**Arabidopsis thaliana At4g21620 ((thale cress) hypothetical protein) [AT4G21620]**

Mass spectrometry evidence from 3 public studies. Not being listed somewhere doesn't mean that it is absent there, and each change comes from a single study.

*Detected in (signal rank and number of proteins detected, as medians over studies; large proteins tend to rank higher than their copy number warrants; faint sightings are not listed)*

- leaf	no. 1900 of 4300 (1 study)

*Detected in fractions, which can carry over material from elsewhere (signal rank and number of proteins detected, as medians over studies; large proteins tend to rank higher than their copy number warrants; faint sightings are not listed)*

- rosette, apoplast	no. 200 of 820 (1 study)

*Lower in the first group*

- leaves of 28-day-old Arabidopsis thaliana plants | pNHP1 line vs wild type | 1.5x (n=3)